## Parkinson disease protein 7 homolog (PARK7), Bos taurus [Q5E946]

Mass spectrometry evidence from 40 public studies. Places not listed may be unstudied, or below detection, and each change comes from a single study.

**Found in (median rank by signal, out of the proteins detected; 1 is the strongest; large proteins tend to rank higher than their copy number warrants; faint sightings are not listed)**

anterior pituitary [rank 70 of 3800 (1 study)]
arcuate nucleus [rank 86 of 4300 (1 study)]
testis [rank 130 of 4400 (1 study)]
oocytes [rank 56 of 700 (2 studies, 54 to 58)]
vitreous humor [rank 75 of 1200 (1 study)]
cumulus cells [rank 110 of 2100 (1 study)]
MDBK cells [rank 140 of 3100 (1 study)]
MDBK cells (Bos taurus with Caprine alphaherpesvirus 1) [rank 150 of 3100 (1 study)]
kidney [rank 190 of 5200 (1 study)]
liver [rank 80 of 720 (1 study)]
skeletal muscle [rank 74 of 580 (2 studies, 73 to 75)]
longissimus thoracis muscle [rank 89 of 600 (1 study)]
endometrial epithelial cells [rank 170 of 1700 (1 study)]
sperm [rank 200 of 1700 (3 studies, 200 to 220)]
4-6 cell embryo [rank 190 of 1600 (1 study)]
corpus luteum [rank 200 of 1700 (1 study)]
8-12 cell embryo [rank 220 of 1600 (1 study)]
granulosa cells [rank 370 of 4100 (1 study)]
rumen wall [rank 140 of 560 (1 study)]
embryo [rank 270 of 1700 (1 study)]
foodcrust [rank 100 of 230 (1 study)]
cerebral cortex [rank 240 of 1200 (1 study)]
submandibular gland [rank 400 of 3100 (1 study)]
soft palate epithelial cells (Bos taurus with Foot-and-mouth disease virus) [rank 370 of 2400 (1 study)]
rumen epithelium [rank 480 of 3000 (1 study)]
milk somatic cells [rank 400 of 1500 (1 study)]
blastocyst [rank 540 of 2200 (2 studies, 340 to 740)]
myoblasts [rank 950 of 4800 (1 study)]
peripheral blood lymphocytes [rank 1300 of 1900 (1 study)]

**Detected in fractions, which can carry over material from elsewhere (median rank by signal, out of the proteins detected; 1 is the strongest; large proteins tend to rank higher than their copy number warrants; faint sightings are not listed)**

lens cortex, soluble fraction [rank 64 of 710 (1 study)]
rod outer segments, membranes [rank 210 of 2900 (1 study)]
bone, guanidine HCl extract [rank 100 of 620 (1 study)]
milk, extracellular vesicles [rank 97 of 500 (2 studies, 81 to 110)]
lens cortex, insoluble fraction [rank 170 of 1200 (1 study)]
vitreous humor, extracellular vesicles [rank 160 of 970 (1 study)]
seminal plasma, extracellular vesicles [rank 210 of 1800 (1 study)]
bone, hydroxylamine extract [rank 110 of 410 (1 study)]
uterine fluid, extracellular vesicles [rank 260 of 2100 (1 study)]
articular cartilage, culture medium [rank 120 of 470 (1 study)]
heart, mitochondria [rank 340 of 3500 (1 study)]

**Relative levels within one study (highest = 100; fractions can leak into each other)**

4-6 cell embryo 100, 8-12 cell embryo 90, blastocyst 36

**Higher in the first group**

estrous cycle day 8-12 vs day 5-7 [corpus luteum of German Fleckvieh dairy cows]: 2.2-fold (n=8)
conventional differentiation medium vs undifferentiated myoblasts in myoblast medium [primary bovine myoblast lines derived from skeletal muscle and expanded in culture]: 1.9-fold (n=2)

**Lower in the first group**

mechanical injury vs uninjured [culture medium of knee articular cartilage explants from 1-2-week-old calves]: 2.5-fold (n=3)
injury plus cytokines vs untreated [culture medium of knee articular cartilage explants from 1-2-week-old calves]: 1.8-fold (n=3)
heat inactivation after EV depletion vs no heat inactivation [small extracellular vesicles isolated by ultracentrifugation from foetal bovine serum]: 2.1-fold (n=3)
heat inactivation after EV depletion vs heat inactivation before EV depletion [small extracellular vesicles isolated by ultracentrifugation from foetal bovine serum]: 3-fold (n=3)

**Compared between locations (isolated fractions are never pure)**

outer cortex region 2 vs inner cortex [insoluble fraction of lens cortex fiber cells from bovine lenses]: 1.6-fold lower (n=4)
ovarian cortex vs ovarian medulla [Bos taurus decellularized extracellular matrix]: 1.8-fold higher (n=10)